Hexokinase-2 (Hk2), Mus musculus (entries 1 to 219 of 438)

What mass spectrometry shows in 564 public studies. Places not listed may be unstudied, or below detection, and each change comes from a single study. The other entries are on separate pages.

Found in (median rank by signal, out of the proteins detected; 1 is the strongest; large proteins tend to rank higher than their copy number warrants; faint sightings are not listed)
- N9 microglia	no. 45 of 6300 (1 study)
- KP-1 cells	no. 49 of 3600 (1 study)
- KPK cells	no. 79 of 3700 (1 study)
- diaphragm	no. 120 of 6100 (1 study)
- hepatoma cells	no. 160 of 8600 (1 study)
- colon epithelium (Mus musculus with Citrobacter rodentium)	no. 150 of 6300 (1 study)
- neural retina	no. 170 of 6200 (2 studies, 160 to 170)
- MH22a cells	no. 180 of 6300 (1 study)
- lymph node T cells	no. 210 of 7000 (1 study)
- rectus femoris muscle	no. 140 of 2700 (1 study)
- muscle	no. 170 of 3500 (3 studies, 100 to 250)
- Th2 cells	no. 260 of 7200 (2 studies, 80 to 450)
- B16 cells	no. 240 of 5600 (1 study)
- LLC cells	no. 250 of 5500 (1 study)
- kidney medullary cells	no. 230 of 4200 (1 study)
- adipose tissue	no. 290 of 6500 (1 study)
- brown adipose tissue	no. 220 of 3800 (12 studies, middle half 160 to 310)
- blood basophils	no. 220 of 3700 (1 study)
- colon epithelial cells	no. 260 of 4700 (5 studies, 160 to 1100)
- cancer-associated fibroblasts	no. 290 of 5500 (1 study)
- triceps brachii muscle	no. 180 of 2000 (1 study)
- heart infarct border zone	no. 210 of 2900 (1 study)
- distal colon	no. 310 of 6000 (1 study)
- flexor digitorum brevis muscle	no. 170 of 1700 (1 study)
- activated splenocytes	no. 290 of 5000 (1 study)
- extensor digitorum longus muscle	no. 240 of 3400 (2 studies, 140 to 340)
- left ventricle	no. 290 of 4700 (6 studies, 120 to 400)
- right ventricle	no. 290 of 4800 (4 studies, 200 to 410)
- colon (Mus musculus with Citrobacter rodentium)	no. 300 of 4700 (1 study)
- PMJ2-R cells	no. 85 of 370 (1 study)
- B16-F10 cells	no. 390 of 7400 (1 study)
- Ba/F3 cells	no. 320 of 4900 (3 studies, 220 to 480)
- quadriceps muscle	no. 260 of 3100 (3 studies, 230 to 320)
- heart	no. 270 of 3300 (39 studies, middle half 220 to 410)
- spinal cord macrophages	no. 440 of 8400 (1 study)
- spermatogonia	no. 370 of 5900 (2 studies, 120 to 610)
- embryonic stem cells	no. 340 of 4900 (25 studies, middle half 200 to 580)
- embryo	no. 360 of 5700 (1 study)
- anterior presomitic mesoderm	no. 430 of 7500 (1 study)
- cytotoxic T cells	no. 400 of 6600 (5 studies, 290 to 460)
- somites	no. 430 of 7500 (1 study)
- left atrium	no. 360 of 5300 (2 studies, 340 to 380)
- microglia	no. 370 of 5600 (10 studies, middle half 310 to 470)
- posterior presomitic mesoderm	no. 430 of 7400 (1 study)
- retina	no. 280 of 3100 (15 studies, middle half 130 to 510)
- preosteoclasts	no. 380 of 5600 (1 study)
- ML-1 cells	no. 430 of 7000 (1 study)
- skeletal muscle	no. 300 of 3200 (17 studies, middle half 250 to 400)
- heart left ventricle	no. 260 of 2200 (7 studies, 180 to 460)
- gastruloids	no. 390 of 5000 (1 study)
- cardiomyocytes	no. 220 of 1600 (4 studies, 150 to 380)
- soleus muscle	no. 290 of 2500 (8 studies, middle half 160 to 370)
- right atrium	no. 430 of 5500 (2 studies, 410 to 440)
- head	no. 440 of 5800 (1 study)
- cultured microglia	no. 500 of 7000 (1 study)
- proximal colon	no. 470 of 5900 (1 study)
- muscle-tendon junction	no. 360 of 3400 (1 study)
- bone marrow neutrophils	no. 380 of 3700 (4 studies, 260 to 1500)
- cone photoreceptors	no. 210 of 1100 (1 study)
- tibialis anterior muscle	no. 280 of 1900 (4 studies, 200 to 460)
- Th17 cells	no. 430 of 4600 (2 studies, 410 to 450)
- pulmonary artery smooth muscle cells	no. 300 of 2200 (1 study)
- pluripotent stem cells	no. 550 of 7000 (1 study)
- IMG microglial cells	no. 580 of 7700 (2 studies)
- CD8+ T cells	no. 520 of 6200 (12 studies, middle half 290 to 740)
- NSC-34 cells	no. 530 of 6300 (1 study)
- blood progenitor cells	no. 610 of 8300 (1 study)
- blastocyst	no. 450 of 4300 (4 studies, 250 to 2000)
- activated CD4+ T cells	no. 460 of 4600 (2 studies, 410 to 520)
- intestinal epithelial cells	no. 590 of 7300 (1 study)
- gastrocnemius muscle	no. 360 of 2700 (5 studies, 280 to 400)
- retinal progenitor cells	no. 480 of 4700 (1 study)
- cortical astrocytes	no. 600 of 6500 (1 study)
- lung adenocarcinoma cells	no. 560 of 5500 (1 study)
- bone marrow monocytes	no. 490 of 4100 (1 study)
- pancreatic cancer organoids	no. 540 of 5100 (1 study)
- Hoxb8-derived neutrophils	no. 480 of 3900 (1 study)
- immortalized macrophages	no. 450 of 3400 (2 studies, 150 to 760)
- hepatocellular carcinoma tumor	no. 260 of 1100 (1 study)
- lung tumor	no. 590 of 5500 (1 study)
- dorsal root ganglion macrophages	no. 340 of 1900 (1 study)
- tendon	no. 450 of 3000 (2 studies, 370 to 520)
- T-cell blasts	no. 530 of 4100 (1 study)
- C2C12 cells	no. 670 of 6100 (2 studies, 560 to 790)
- blood myeloid cells	no. 670 of 6000 (1 study)
- BV-2 cells	no. 690 of 6000 (5 studies, 390 to 820)
- muscle satellite cells	no. 460 of 2700 (1 study)
- E0771 cells	no. 720 of 6000 (1 study)
- hematopoietic progenitor cells	no. 760 of 6600 (1 study)
- testis	no. 680 of 5200 (9 studies, middle half 650 to 1100)
- RAW264.7 cells	no. 600 of 3800 (6 studies, 250 to 1800)
- pericytes	no. 690 of 5000 (1 study)
- skeletal muscle fibers	no. 400 of 1700 (2 studies, 200 to 600)
- colonic mucus	no. 390 of 1500 (1 study)
- bone marrow-derived dendritic cells (Mus musculus with Murine coronavirus)	no. 510 of 2600 (1 study)
- AML cells	no. 770 of 5600 (1 study)
- ileum	no. 800 of 6100 (1 study)
- MutuDC cells	no. 830 of 6400 (1 study)
- mIMCD-3 cells	no. 760 of 5100 (2 studies, 610 to 900)
- iKras PDAC cells	no. 760 of 5100 (1 study)
- striatum	no. 890 of 6500 (3 studies, 360 to 1100)
- γδT17 cells	no. 860 of 6100 (1 study)
- epididymal white adipose tissue	no. 840 of 5500 (4 studies, 280 to 1700)
- synovial fluid cells	no. 640 of 3100 (1 study)
- EpH4 cells	no. 490 of 1800 (1 study)
- lung neutrophils	no. 730 of 4000 (2 studies, 520 to 940)
- bone marrow-derived dendritic cells	no. 630 of 2900 (2 studies, 610 to 650)
- colon	no. 690 of 3300 (12 studies, middle half 510 to 980)
- rod photoreceptors	no. 390 of 1100 (1 study)
- tenocytes	no. 960 of 6200 (1 study)
- subcutaneous white adipose tissue	no. 950 of 6100 (3 studies, 800 to 1300)
- cecal submucosal edema	no. 560 of 2100 (1 study)
- LM3 cells	no. 930 of 5800 (1 study)
- embryo head	no. 1100 of 7400 (1 study)
- neural stem cells	no. 970 of 6000 (2 studies, 960 to 980)
- bone marrow inflammatory monocytes	no. 1000 of 6700 (1 study)
- pre-B cells	no. 700 of 3100 (1 study)
- CGR8 cells	no. 990 of 6000 (1 study)
- Hoxb8 progenitor cells	no. 890 of 4800 (1 study)
- macrophages	no. 960 of 5500 (2 studies, 610 to 1300)
- MPC3 cells	no. 660 of 2500 (1 study)
- Pfa1 cells	no. 840 of 4100 (1 study)
- nucleus pulposus	no. 860 of 4300 (1 study)
- NIH-3T3 cells	no. 990 of 5700 (5 studies, 610 to 2300)
- Hoxb8-FL cells	no. 680 of 2600 (1 study)
- lineage-negative bone marrow cells	no. 840 of 4000 (1 study)
- activated T cells	no. 670 of 2300 (1 study)
- bone marrow-derived macrophages	no. 920 of 4300 (12 studies, middle half 470 to 1400)
- intestinal organoids	no. 960 of 4600 (3 studies, 600 to 2500)
- RAW264.7 cells (Mus musculus with Streptococcus suis)	no. 760 of 2800 (1 study)
- BMA3.1A7 cells	no. 1100 of 5500 (1 study)
- fibroblasts	no. 1100 of 6400 (2 studies, 980 to 1300)
- small cell lung cancer cells	no. 1100 of 5700 (1 study)
- lens fiber cells	no. 690 of 2300 (1 study)
- C2C12 myotubes	no. 890 of 3800 (3 studies, 400 to 1800)
- lung fibroblasts	no. 1200 of 7100 (1 study)
- cardiac outflow tract	no. 1200 of 6200 (1 study)
- sperm	no. 1000 of 4600 (2 studies, 210 to 1800)
- submandibular gland	no. 920 of 3900 (1 study)
- fetal liver HSPCs	no. 910 of 3800 (1 study)
- alveolar macrophages	no. 950 of 4000 (1 study)
- Hoxb8-derived macrophages	no. 1100 of 5100 (2 studies, 840 to 1300)
- back skin	no. 910 of 3600 (1 study)
- bone marrow-derived macrophages (Mus musculus with Mycobacterium avium)	no. 700 of 2100 (1 study)
- cecum	no. 1000 of 4200 (1 study)
- subcutaneous adipose tissue	no. 1200 of 6200 (2 studies, 870 to 1600)
- Neuro-2a cells	no. 910 of 3500 (3 studies, 440 to 1100)
- muscle stem cells	no. 1300 of 6900 (1 study)
- small intestine epithelium	no. 1000 of 4200 (2 studies, 370 to 1700)
- neuroblastoma tumor	no. 1400 of 8200 (2 studies)
- pelvis	no. 1200 of 6100 (1 study)
- cortical GFP-negative cells	no. 990 of 3900 (2 studies, 810 to 1200)
- thoracic aorta	no. 1400 of 7900 (1 study)
- RIL-175 cells	no. 690 of 1900 (1 study)
- natural killer cells	no. 1100 of 4600 (2 studies, 910 to 1200)
- sublingual gland	no. 1000 of 3900 (1 study)
- leukemia stem cells	no. 1300 of 6100 (2 studies, 1100 to 1400)
- peritoneal macrophages	no. 1400 of 6800 (1 study)
- activated B cells	no. 1500 of 7800 (2 studies, 1200 to 1700)
- CLU177 cells	no. 1100 of 4100 (1 study)
- alveolar type 2 cells	no. 1000 of 3700 (1 study)
- gonadal adipose tissue	no. 1400 of 6400 (1 study)
- Hepa 1-6 cells	no. 1400 of 6100 (2 studies, 970 to 1800)
- forearm bone	no. 1400 of 6400 (1 study)
- bone marrow	no. 1200 of 4400 (4 studies, 880 to 1700)
- calvaria	no. 1200 of 4600 (1 study)
- CD4+ T cells	no. 1500 of 7100 (5 studies, 950 to 3600)
- gonadal white adipocytes	no. 1600 of 7600 (1 study)
- femur	no. 1400 of 6200 (1 study)
- embryonic fibroblasts	no. 1300 of 4700 (25 studies, middle half 940 to 1400)
- lymph node fibroblastic reticular cells	no. 980 of 2800 (1 study)
- J774A.1 cells	no. 1500 of 5900 (1 study)
- podocytes	no. 1600 of 7400 (1 study)
- osteoclasts	no. 1100 of 3400 (1 study)
- peripheral nerve	no. 1000 of 2900 (1 study)
- monocytic MDSCs	no. 830 of 1900 (1 study)
- lung tumor-derived cells	no. 820 of 1800 (1 study)
- liver sinusoidal endothelial cells	no. 1600 of 6500 (1 study)
- aorta	no. 1300 of 4000 (4 studies, 860 to 1600)
- visceral adipose tissue	no. 1600 of 6300 (2 studies, 1200 to 2000)
- neocortex	no. 1500 of 5100 (1 study)
- pancreatic cancer cells	no. 1800 of 7100 (1 study)
- large intestine	no. 1800 of 7300 (1 study)
- immortalized bone marrow-derived macrophages	no. 1400 of 4400 (5 studies, 440 to 1500)
- jejunum	no. 1600 of 5400 (3 studies, 1000 to 2200)
- peritoneal mast cells	no. 1500 of 4700 (1 study)
- primary myoblasts	no. 1600 of 5000 (2 studies, 1000 to 2100)
- granulosa cells	no. 1300 of 3200 (1 study)
- paw skin	no. 1900 of 6900 (2 studies, 1600 to 2100)
- splenic red pulp macrophages	no. 1800 of 6400 (1 study)
- forebrain	no. 1900 of 7600 (1 study)
- frontal cortex	no. 1700 of 5400 (2 studies, 1300 to 2000)
- spinal cord neural stem cells	no. 1700 of 5400 (1 study)
- intestinal crypts	no. 1400 of 3800 (2 studies, 890 to 1900)
- small intestine	no. 1800 of 6000 (2 studies, 1100 to 2400)
- intestine	no. 2000 of 7600 (3 studies, 1400 to 5300)
- spleen	no. 2100 of 7800 (8 studies, middle half 1700 to 3500)
- Paneth cells	no. 1600 of 4600 (1 study)
- induced regulatory T cells	no. 1500 of 3800 (1 study)
- skin	no. 1300 of 2700 (3 studies, 1200 to 2600)
- MEF cells	no. 1800 of 5100 (1 study)
- forepaw	no. 1500 of 3500 (1 study)
- tail tendon	no. 1200 of 2300 (1 study)
- ovary	no. 2200 of 6900 (2 studies, 1500 to 2800)
- cerebral cortex	no. 2200 of 7100 (4 studies, 150 to 5800)
- Pfa1 embryonic fibroblasts	no. 1100 of 1900 (1 study)
- GT1-7 cells	no. 1700 of 4200 (1 study)
- mixed forebrain culture	no. 1500 of 3300 (1 study)
- thymus	no. 2400 of 7900 (2 studies, 1500 to 3200)
- peritoneal exudate cells	no. 1900 of 4700 (1 study)
- Paneth cells (Mus musculus with Salmonella enterica)	no. 1800 of 4600 (1 study)
- lung	no. 2200 of 6300 (15 studies, middle half 1500 to 3000)
- pancreas	no. 2400 of 7400 (2 studies, 2100 to 2700)
- liver	no. 2100 of 6000 (17 studies, middle half 1600 to 4200)
- 3T3-L1 adipocytes	no. 1500 of 3000 (1 study)
- embryonic cerebral cortex	no. 2200 of 6200 (2 studies, 1800 to 2600)
- T cells	no. 2300 of 6100 (3 studies, 450 to 3200)
- mammary xenograft tumor (Homo sapiens with Mus musculus)	no. 2700 of 8100 (1 study)
- pancreatic epithelial cells	no. 2200 of 5400 (1 study)